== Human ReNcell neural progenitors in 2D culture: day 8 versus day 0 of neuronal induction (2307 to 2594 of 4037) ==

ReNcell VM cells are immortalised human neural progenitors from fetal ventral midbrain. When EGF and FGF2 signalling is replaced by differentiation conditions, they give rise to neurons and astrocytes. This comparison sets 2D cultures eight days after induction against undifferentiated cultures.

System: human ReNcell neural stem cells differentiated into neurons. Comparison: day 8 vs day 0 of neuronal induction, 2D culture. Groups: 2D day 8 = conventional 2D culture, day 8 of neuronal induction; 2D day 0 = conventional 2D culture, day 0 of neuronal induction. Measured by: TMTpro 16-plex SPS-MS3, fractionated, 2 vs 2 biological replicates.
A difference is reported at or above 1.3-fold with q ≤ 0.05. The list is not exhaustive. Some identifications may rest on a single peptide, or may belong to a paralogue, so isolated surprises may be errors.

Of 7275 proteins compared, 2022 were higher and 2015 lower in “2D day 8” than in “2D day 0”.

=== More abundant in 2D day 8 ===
DOCK4 (Dedicator of cytokinesis protein 4): 1.8x, 2/2 agree; VAPB (Vesicle-associated membrane protein-associated protein B/C): 1.8x, 2/2 agree; GNL1 (Guanine nucleotide-binding protein-like 1): 1.8x, 2/2 agree; PHLDA3 (Pleckstrin homology-like domain family A member 3): 1.8x, 2/2 agree; NME3 (Nucleoside diphosphate kinase 3): 1.8x, 2/2 agree; GATD1 (Glutamine amidotransferase-like class 1 domain-containing protein 1): 1.8x, 2/2 agree; WDR7 (WD repeat-containing protein 7): 1.8x, 2/2 agree; AK4 (Adenylate kinase 4, mitochondrial): 1.8x, 2/2 agree; RAB2B (Ras-related protein Rab-2B): 1.8x, 2/2 agree; LZIC (Protein LZIC): 1.8x, 2/2 agree; SDR39U1 (Epimerase family protein SDR39U1): 1.8x, 2/2 agree; MASP1 (Mannan-binding lectin serine protease 1): 1.7x, 2/2 agree; KCTD6 (BTB/POZ domain-containing protein KCTD6): 1.7x, 2/2 agree; NAT8L (N-acetylaspartate synthetase): 1.7x, 2/2 agree.
ENO2 (Gamma-enolase): 1.7x, 2/2 agree; RABGAP1 (Rab GTPase-activating protein 1): 1.7x, 2/2 agree; EML2 (Echinoderm microtubule-associated protein-like 2): 1.7x, 2/2 agree; SIPA1L1 (Signal-induced proliferation-associated 1-like protein 1): 1.7x, 2/2 agree; RBP1 (Retinol-binding protein 1): 1.7x, 2/2 agree; BBS10 (BBSome complex assembly protein BBS10): 1.7x, 2/2 agree; LRRCC1 (Leucine-rich repeat and coiled-coil domain-containing protein 1): 1.7x, 2/2 agree; ANKMY2 (Ankyrin repeat and MYND domain-containing protein 2): 1.7x, 2/2 agree; HDAC5 (Histone deacetylase 5): 1.7x, 2/2 agree; EIPR1 (EARP and GARP complex-interacting protein 1): 1.7x, 2/2 agree; FEZ2 (Fasciculation and elongation protein zeta-2): 1.7x, 2/2 agree; RAB11FIP5 (Rab11 family-interacting protein 5): 1.7x, 2/2 agree; MPI (Mannose-6-phosphate isomerase): 1.7x, 2/2 agree; WDR44 (WD repeat-containing protein 44): 1.7x, 2/2 agree.
FOXO3 (Forkhead box protein O3): 1.7x, 2/2 agree; PIGX (GPI alpha-1,4-mannosyltransferase I, stabilizing subunit): 1.7x, 2/2 agree; MGMT (Methylated-DNA--protein-cysteine methyltransferase): 1.7x, 2/2 agree; MTCH1 (Mitochondrial carrier homolog 1): 1.7x, 2/2 agree; PRDX2 (Peroxiredoxin-2): 1.7x, 2/2 agree; NPEPPS (Puromycin-sensitive aminopeptidase): 1.7x, 2/2 agree; MDM1 (Nuclear protein MDM1): 1.7x, 2/2 agree; BCAS3 (BCAS3 microtubule associated cell migration factor): 1.7x, 2/2 agree; KHK (Ketohexokinase): 1.7x, 2/2 agree; ITGB5 (Integrin beta-5): 1.7x, 2/2 agree; RHOB (Rho-related GTP-binding protein RhoB): 1.7x, 2/2 agree; TCTN2 (Tectonic-2): 1.7x, 2/2 agree; MTMR1 (Phosphatidylinositol-3-phosphate phosphatase MTMR1): 1.7x, 2/2 agree; DNAJB5 (DnaJ homolog subfamily B member 5): 1.7x, 2/2 agree.
NAP1L5 (Nucleosome assembly protein 1-like 5): 1.7x, 2/2 agree; DIPK1C (Divergent protein kinase domain 1C): 1.7x, 2/2 agree; GNAS (Guanine nucleotide-binding protein G(s) subunit alpha isoforms short): 1.7x, 2/2 agree; ZC3H12C (Probable ribonuclease ZC3H12C): 1.7x, 2/2 agree; ABHD16A (Phosphatidylserine lipase ABHD16A): 1.7x, 2/2 agree; NQO2 (Ribosyldihydronicotinamide dehydrogenase [quinone]): 1.7x, 2/2 agree; ANO8 (Anoctamin-8): 1.7x, 2/2 agree; SLC39A11 (Zinc transporter ZIP11): 1.7x, 2/2 agree; FBXL2 (F-box/LRR-repeat protein 2): 1.7x, 2/2 agree; NES (Nestin): 1.7x, 2/2 agree; ABHD10 (Palmitoyl-protein thioesterase ABHD10, mitochondrial): 1.7x, 2/2 agree; CANX (Calnexin): 1.7x, 2/2 agree; EDNRB (Endothelin receptor type B): 1.7x, 2/2 agree; STX7 (Syntaxin-7): 1.7x, 2/2 agree.
ENDOD1 (Endonuclease domain-containing 1 protein): 1.7x, 2/2 agree; HADHB (Trifunctional enzyme subunit beta, mitochondrial): 1.7x, 2/2 agree; HACE1 (E3 ubiquitin-protein ligase HACE1): 1.7x, 2/2 agree; HS3ST3B1 (Heparan sulfate glucosamine 3-O-sulfotransferase 3B1): 1.7x, 2/2 agree; DAP (Death-associated protein 1): 1.7x, 2/2 agree; TK2 (Thymidine kinase 2, mitochondrial): 1.7x, 2/2 agree; AP2A2 (AP-2 complex subunit alpha-2): 1.7x, 2/2 agree; DMWD (Dystrophia myotonica WD repeat-containing protein): 1.7x, 2/2 agree; PPP1R2 (Protein phosphatase inhibitor 2): 1.7x, 2/2 agree; RUFY2 (RUN and FYVE domain-containing protein 2): 1.7x, 2/2 agree; ZNF385D (Zinc finger protein 385D): 1.7x, 2/2 agree; EXOC1 (Exocyst complex component 1): 1.7x, 2/2 agree; CDC42 (Cell division control protein 42 homolog): 1.7x, 2/2 agree; PDZD11 (PDZ domain-containing protein 11): 1.7x, 2/2 agree.
AP2A1 (AP-2 complex subunit alpha-1): 1.7x, 2/2 agree; UBXN6 (UBX domain-containing protein 6): 1.7x, 2/2 agree; NEK4 (Serine/threonine-protein kinase Nek4): 1.7x, 2/2 agree; ANXA7 (Annexin A7): 1.7x, 2/2 agree; ERG28 (Ergosterol biosynthetic protein 28 homolog): 1.7x, 2/2 agree; PGAP1 (GPI inositol-deacylase): 1.7x, 2/2 agree; RAB8B (Ras-related protein Rab-8B): 1.7x, 2/2 agree; TCEA2 (Transcription elongation factor A protein 2): 1.7x, 2/2 agree; DIP2A (Disco-interacting protein 2 homolog A): 1.7x, 2/2 agree; TMEM120A (Transmembrane protein 120A): 1.7x, 2/2 agree; LASP1 (LIM and SH3 domain protein 1): 1.7x, 2/2 agree; SLC27A1 (Long-chain fatty acid transport protein 1): 1.7x, 2/2 agree; EXOC2 (Exocyst complex component 2): 1.7x, 2/2 agree; MGRN1 (E3 ubiquitin-protein ligase MGRN1): 1.7x, 2/2 agree.
CHMP2B (Charged multivesicular body protein 2b): 1.7x, 2/2 agree; TRIQK (Triple QxxK/R motif-containing protein): 1.7x, 2/2 agree; KYAT3 (Kynurenine--oxoglutarate transaminase 3): 1.7x, 2/2 agree; NFKB2 (Nuclear factor NF-kappa-B p100 subunit): 1.7x, 2/2 agree; SLC27A3 (Long-chain fatty acid transport protein 3): 1.7x, 2/2 agree; ENAH (Protein enabled homolog): 1.7x, 2/2 agree; ADGRB1 (Adhesion G protein-coupled receptor B1): 1.7x, 2/2 agree; AEBP1 (Adipocyte enhancer-binding protein 1): 1.7x, 2/2 agree; GNB5 (Guanine nucleotide-binding protein subunit beta-5): 1.7x, 2/2 agree; NOTCH3 (Neurogenic locus notch homolog protein 3): 1.7x, 2/2 agree; FBXO6 (F-box only protein 6): 1.7x, 2/2 agree; ALDH3A2 (Aldehyde dehydrogenase family 3 member A2): 1.7x, 2/2 agree; PEX2 (Peroxisome biogenesis factor 2): 1.7x, 2/2 agree; PLIN3 (Perilipin-3): 1.7x, 2/2 agree.
TBC1D9B (TBC1 domain family member 9B): 1.7x, 2/2 agree; GLTP (Glycolipid transfer protein): 1.7x, 2/2 agree; TYRO3 (Tyrosine-protein kinase receptor TYRO3): 1.7x, 2/2 agree; MLEC (Malectin): 1.7x, 2/2 agree; SH3BP5L (SH3 domain-binding protein 5-like): 1.7x, 2/2 agree; TMEM43 (Transmembrane protein 43): 1.7x, 2/2 agree; SEPTIN6 (Septin-6): 1.7x, 2/2 agree; DST (Dystonin): 1.7x, 2/2 agree; CTNND1 (Catenin delta-1): 1.7x, 2/2 agree; BORCS7 (BLOC-1-related complex subunit 7): 1.7x, 2/2 agree; CHMP1B (Charged multivesicular body protein 1b): 1.7x, 2/2 agree; CADM1 (Cell adhesion molecule 1): 1.7x, 2/2 agree; PITPNM1 (Membrane-associated phosphatidylinositol transfer protein 1): 1.7x, 2/2 agree; TTC28 (Tetratricopeptide repeat protein 28): 1.7x, 2/2 agree.
EPS8 (Epidermal growth factor receptor kinase substrate 8): 1.7x, 2/2 agree; TUBA1A (Tubulin alpha-1A chain): 1.7x, 2/2 agree; PSRC1 (Proline/serine-rich coiled-coil protein 1): 1.7x, 2/2 agree; ARPC1A (Actin-related protein 2/3 complex subunit 1A): 1.7x, 2/2 agree; YWHAE (14-3-3 protein epsilon): 1.7x, 2/2 agree; SGPL1 (Sphingosine-1-phosphate lyase 1): 1.7x, 2/2 agree; SCG2 (Secretogranin-2): 1.7x, 2/2 agree; RMDN1 (Regulator of microtubule dynamics protein 1): 1.7x, 2/2 agree; LRRN1 (Leucine-rich repeat neuronal protein 1): 1.7x, 2/2 agree; ECI2 (Enoyl-CoA delta isomerase 2): 1.7x, 2/2 agree; CMAS (N-acylneuraminate cytidylyltransferase): 1.7x, 2/2 agree; CCDC120 (Coiled-coil domain-containing protein 120): 1.7x, 2/2 agree; LMO1 (Rhombotin-1): 1.7x, 2/2 agree; TPM3 (Tropomyosin alpha-3 chain): 1.7x, 2/2 agree.
RRAGA (Ras-related GTP-binding protein A): 1.7x, 2/2 agree; CAPZA2 (F-actin-capping protein subunit alpha-2): 1.7x, 2/2 agree; EZR (Ezrin): 1.7x, 2/2 agree; MAPRE2 (Microtubule-associated protein RP/EB family member 2): 1.7x, 2/2 agree; SPECC1 (Cytospin-B): 1.7x, 2/2 agree; TMEM63A (Mechanosensitive cation channel TMEM63A): 1.7x, 2/2 agree; DAG1 (Dystroglycan 1): 1.7x, 2/2 agree; CD99L2 (CD99 antigen-like protein 2): 1.7x, 2/2 agree; CRELD2 (Protein disulfide isomerase CRELD2): 1.7x, 2/2 agree; ANXA5 (Annexin A5): 1.7x, 2/2 agree; SCRN3 (Secernin-3): 1.7x, 2/2 agree; INA (Alpha-internexin): 1.7x, 2/2 agree; ACADSB (Short/branched chain specific acyl-CoA dehydrogenase, mitochondrial): 1.7x, 2/2 agree; CNNM2 (Metal transporter CNNM2): 1.7x, 2/2 agree.
SOX6 (Transcription factor SOX-6): 1.7x, 2/2 agree; SNX24 (Sorting nexin-24): 1.7x, 2/2 agree; AHR (Aryl hydrocarbon receptor): 1.7x, 2/2 agree; DOCK6 (Dedicator of cytokinesis protein 6): 1.7x, 2/2 agree.

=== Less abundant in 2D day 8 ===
ALG5 (Dolichyl-phosphate beta-glucosyltransferase): 1.6x, 2/2 agree; ILKAP (Integrin-linked kinase-associated serine/threonine phosphatase 2C): 1.6x, 2/2 agree; HSPH1 (Heat shock protein 105 kDa): 1.6x, 2/2 agree; PTPN2 (Tyrosine-protein phosphatase non-receptor type 2): 1.6x, 2/2 agree; ETV6 (Transcription factor ETV6): 1.6x, 2/2 agree; NLN (Neurolysin, mitochondrial): 1.6x, 2/2 agree; PPID (Peptidyl-prolyl cis-trans isomerase D): 1.6x, 2/2 agree; SLC5A3 (Sodium/myo-inositol cotransporter): 1.6x, 2/2 agree; MSANTD4 (Myb/SANT-like DNA-binding domain-containing protein 4): 1.6x, 2/2 agree; SMNDC1 (Survival of motor neuron-related-splicing factor 30): 1.6x, 2/2 agree; RPS7 (Small ribosomal subunit protein eS7): 1.6x, 2/2 agree; ADSL (Adenylosuccinate lyase): 1.6x, 2/2 agree; CTC1 (CST complex subunit CTC1): 1.6x, 2/2 agree; KANSL2 (KAT8 regulatory NSL complex subunit 2): 1.6x, 2/2 agree; R3HDM1 (R3H domain-containing protein 1): 1.6x, 2/2 agree; BCAS2 (Pre-mRNA-splicing factor SPF27): 1.6x, 2/2 agree; UCHL5 (Ubiquitin carboxyl-terminal hydrolase isozyme L5): 1.6x, 2/2 agree; GIGYF2 (GRB10-interacting GYF protein 2): 1.6x, 2/2 agree; THOC7 (THO complex subunit 7): 1.6x, 2/2 agree; SURF2 (Surfeit locus protein 2): 1.6x, 2/2 agree; RPL39 (Large ribosomal subunit protein eL39): 1.6x, 2/2 agree; SNRNP35 (U11/U12 small nuclear ribonucleoprotein 35 kDa protein): 1.6x, 2/2 agree; SIRPA (Tyrosine-protein phosphatase non-receptor type substrate 1): 1.6x, 2/2 agree; ACTR5 (Actin-related protein 5): 1.6x, 2/2 agree; MEPCE (7SK snRNA methylphosphate capping enzyme): 1.6x, 2/2 agree; DNAJC2 (DnaJ homolog subfamily C member 2): 1.6x, 2/2 agree; METTL6 (tRNA N(3)-cytidine methyltransferase METTL6): 1.6x, 2/2 agree.
REC8 (Meiotic recombination protein REC8 homolog): 1.6x, 2/2 agree; EIF3L (Eukaryotic translation initiation factor 3 subunit L): 1.6x, 2/2 agree; SMARCD1 (SWI/SNF-related matrix-associated actin-dependent regulator of chromatin subfamily D member 1): 1.6x, 2/2 agree; POP4 (Ribonuclease P protein subunit p29): 1.6x, 2/2 agree; NAB2 (NGFI-A-binding protein 2): 1.6x, 2/2 agree; MGA (MAX gene-associated protein): 1.6x, 2/2 agree; RPL14 (Large ribosomal subunit protein eL14): 1.6x, 2/2 agree; NSMCE1 (Non-structural maintenance of chromosomes element 1 homolog): 1.6x, 2/2 agree; NUP37 (Nucleoporin Nup37): 1.6x, 2/2 agree; CGN (Cingulin): 1.6x, 2/2 agree; PPWD1 (Peptidylprolyl isomerase domain and WD repeat-containing protein 1): 1.6x, 2/2 agree; FAM25G (Protein FAM25G): 1.6x, 2/2 agree; XAB2 (Pre-mRNA-splicing factor SYF1): 1.6x, 2/2 agree; ITPR3 (Inositol 1,4,5-trisphosphate-gated calcium channel ITPR3): 1.6x, 2/2 agree; SP1 (Transcription factor Sp1): 1.6x, 2/2 agree; THAP11 (THAP domain-containing protein 11): 1.6x, 2/2 agree; EIF2S3 (Eukaryotic translation initiation factor 2 subunit 3): 1.6x, 2/2 agree; UBE2Q1 (Ubiquitin-conjugating enzyme E2 Q1): 1.6x, 2/2 agree; COIL (Coilin): 1.6x, 2/2 agree; NSUN2 (RNA cytosine C(5)-methyltransferase NSUN2): 1.6x, 2/2 agree; CDC73 (Parafibromin): 1.6x, 2/2 agree; UBN1 (Ubinuclein-1): 1.6x, 2/2 agree; HIRA (Protein HIRA): 1.6x, 2/2 agree; NUDT1 (Oxidized purine nucleoside triphosphate hydrolase): 1.6x, 2/2 agree; PDZRN3 (E3 ubiquitin-protein ligase PDZRN3): 1.6x, 2/2 agree; FUBP1 (Far upstream element-binding protein 1): 1.6x, 2/2 agree; RPS25 (Small ribosomal subunit protein eS25): 1.6x, 2/2 agree.
PLOD2 (Procollagen-lysine,2-oxoglutarate 5-dioxygenase 2): 1.6x, 2/2 agree; ZBED4 (Zinc finger BED domain-containing protein 4): 1.6x, 2/2 agree; PACSIN3 (Protein kinase C and casein kinase substrate in neurons protein 3): 1.6x, 2/2 agree; KIAA0586 (Protein TALPID3): 1.6x, 2/2 agree; PGAM5 (Serine/threonine-protein phosphatase PGAM5, mitochondrial): 1.6x, 2/2 agree; RPS17 (Small ribosomal subunit protein eS17): 1.6x, 2/2 agree; ASF1A (Histone chaperone ASF1A): 1.6x, 2/2 agree; NXF1 (Nuclear RNA export factor 1): 1.6x, 2/2 agree; GMEB1 (Glucocorticoid modulatory element-binding protein 1): 1.6x, 2/2 agree; CCT7 (T-complex protein 1 subunit eta): 1.6x, 2/2 agree; CDKAL1 (Threonylcarbamoyladenosine tRNA methylthiotransferase): 1.6x, 2/2 agree; ENY2 (Transcription and mRNA export factor ENY2): 1.6x, 2/2 agree; CDK9 (Cyclin-dependent kinase 9): 1.6x, 2/2 agree; NAA10 (N-alpha-acetyltransferase 10): 1.6x, 2/2 agree; SF3B2 (Splicing factor 3B subunit 2): 1.6x, 2/2 agree; TES (Testin): 1.6x, 2/2 agree; TFPT (TCF3 fusion partner): 1.6x, 2/2 agree; DRG1 (Developmentally-regulated GTP-binding protein 1): 1.6x, 2/2 agree; PFAS (Phosphoribosylformylglycinamidine synthase): 1.6x, 2/2 agree; GFM1 (Elongation factor G, mitochondrial): 1.6x, 2/2 agree; AQR (RNA helicase aquarius): 1.6x, 2/2 agree; TAF4 (Transcription initiation factor TFIID subunit 4): 1.6x, 2/2 agree; RPLP2 (Large ribosomal subunit protein P2): 1.6x, 2/2 agree; NUP85 (Nuclear pore complex protein Nup85): 1.6x, 2/2 agree; CCT4 (T-complex protein 1 subunit delta): 1.6x, 2/2 agree; CHORDC1 (Cysteine and histidine-rich domain-containing protein 1): 1.6x, 2/2 agree; BRD4 (Bromodomain-containing protein 4): 1.6x, 2/2 agree.
RPLP1 (Large ribosomal subunit protein P1): 1.6x, 2/2 agree; RPL24 (Large ribosomal subunit protein eL24): 1.6x, 2/2 agree; ABCE1 (ATP-binding cassette sub-family E member 1): 1.6x, 2/2 agree; CHCHD1 (Small ribosomal subunit protein mS37): 1.6x, 2/2 agree; ZC3H11A (Zinc finger CCCH domain-containing protein 11A): 1.6x, 2/2 agree; MRPS12 (Small ribosomal subunit protein uS12m): 1.6x, 2/2 agree; UBL5 (Ubiquitin-like protein 5): 1.6x, 2/2 agree; KIAA1143 (Uncharacterized protein KIAA1143): 1.6x, 2/2 agree; CDK11B (Cyclin-dependent kinase 11B): 1.6x, 2/2 agree; XRCC1 (DNA repair protein XRCC1): 1.6x, 2/2 agree; HDAC3 (Histone deacetylase 3): 1.6x, 2/2 agree; PMM2 (Phosphomannomutase 2): 1.6x, 2/2 agree; HSPA14 (Heat shock 70 kDa protein 14): 1.6x, 2/2 agree; MRPL42 (Large ribosomal subunit protein mL42): 1.6x, 2/2 agree; FGF2 (Fibroblast growth factor 2): 1.6x, 2/2 agree; CEP43 (Centrosomal protein 43): 1.6x, 2/2 agree; RBM17 (Splicing factor 45): 1.6x, 2/2 agree; RBM5 (RNA-binding protein 5): 1.6x, 2/2 agree; THOC5 (THO complex subunit 5): 1.6x, 2/2 agree; POP5 (Ribonuclease P/MRP protein subunit POP5): 1.6x, 2/2 agree; RPL13A (Large ribosomal subunit protein uL13): 1.6x, 2/2 agree; NOMO3 (BOS complex subunit NOMO3): 1.6x, 2/2 agree; RPL32 (Large ribosomal subunit protein eL32): 1.6x, 2/2 agree; DUSP12 (Dual specificity protein phosphatase 12): 1.6x, 2/2 agree; RCOR2 (REST corepressor 2): 1.6x, 2/2 agree; HSP90AB1 (Heat shock protein HSP 90-beta): 1.6x, 2/2 agree; P3H1 (Prolyl 3-hydroxylase 1): 1.6x, 2/2 agree.
RPS27 (Small ribosomal subunit protein eS27): 1.6x, 2/2 agree; NUP188 (Nucleoporin NUP188): 1.6x, 2/2 agree; MKLN1 (Muskelin): 1.6x, 2/2 agree; NFE2L2 (Nuclear factor erythroid 2-related factor 2): 1.6x, 2/2 agree; DDX42 (ATP-dependent RNA helicase DDX42): 1.6x, 2/2 agree; CPOX (Oxygen-dependent coproporphyrinogen-III oxidase, mitochondrial): 1.6x, 2/2 agree; NUP42 (Nucleoporin NUP42): 1.6x, 2/2 agree; INTS8 (Integrator complex subunit 8): 1.6x, 2/2 agree; PPP4R2 (Serine/threonine-protein phosphatase 4 regulatory subunit 2): 1.6x, 2/2 agree; EFTUD2 (116 kDa U5 small nuclear ribonucleoprotein component): 1.6x, 2/2 agree; TSEN15 (tRNA-splicing endonuclease subunit Sen15): 1.6x, 2/2 agree; CDK10 (Cyclin-dependent kinase 10): 1.6x, 2/2 agree; CCNDBP1 (Cyclin-D1-binding protein 1): 1.6x, 2/2 agree; TXNDC5 (Thioredoxin domain-containing protein 5): 1.6x, 2/2 agree; EIF3E (Eukaryotic translation initiation factor 3 subunit E): 1.6x, 2/2 agree; BIN1 (Myc box-dependent-interacting protein 1): 1.6x, 2/2 agree; COLGALT2 (Procollagen galactosyltransferase 2): 1.6x, 2/2 agree; SDE2 (Splicing regulator SDE2): 1.6x, 2/2 agree; DEFA4 (Defensin alpha 4): 1.6x, 2/2 agree; TAF2 (Transcription initiation factor TFIID subunit 2): 1.6x, 2/2 agree; ITGB1BP1 (Integrin beta-1-binding protein 1): 1.6x, 2/2 agree; SNRPA (U1 small nuclear ribonucleoprotein A): 1.6x, 2/2 agree; PWP1 (Periodic tryptophan protein 1 homolog): 1.6x, 2/2 agree; MORC3 (MORC family CW-type zinc finger protein 3): 1.6x, 2/2 agree; ECD (Protein ecdysoneless homolog): 1.6x, 2/2 agree; SH3BP4 (SH3 domain-binding protein 4): 1.6x, 2/2 agree; KMT2A (Histone-lysine N-methyltransferase 2A): 1.6x, 2/2 agree.
FDFT1 (Squalene synthase): 1.6x, 2/2 agree; ISCA1 (Iron-sulfur cluster assembly 1 homolog, mitochondrial): 1.6x, 2/2 agree; F2R (Proteinase-activated receptor 1): 1.6x, 2/2 agree; FIP1L1 (Pre-mRNA 3'-end-processing factor FIP1): 1.6x, 2/2 agree; SLAIN1 (SLAIN motif-containing protein 1): 1.6x, 2/2 agree; USP10 (Ubiquitin carboxyl-terminal hydrolase 10): 1.6x, 2/2 agree; METTL13 (eEF1A lysine and N-terminal methyltransferase): 1.6x, 2/2 agree; CRTAP (Cartilage-associated protein): 1.6x, 2/2 agree; SF3A1 (Splicing factor 3A subunit 1): 1.6x, 2/2 agree.